**sodB (Superoxide dismutase [Fe]), Helicobacter pylori**

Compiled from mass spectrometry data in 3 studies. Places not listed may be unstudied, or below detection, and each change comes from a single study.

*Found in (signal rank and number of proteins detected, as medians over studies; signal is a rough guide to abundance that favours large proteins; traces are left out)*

  cultured cells — #31 of 1100 (3 studies, 24 to 85)

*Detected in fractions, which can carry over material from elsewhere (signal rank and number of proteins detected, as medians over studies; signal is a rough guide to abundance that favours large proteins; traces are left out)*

  cultured cells, shaving supernatant — #200 of 800 (1 study)

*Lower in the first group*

  shaving supernatant of live Helicobacter pylori strain J99 cells; trypsin shaving vs no trypsin, 30 min, unfixed cells: 2.1-fold (n=4)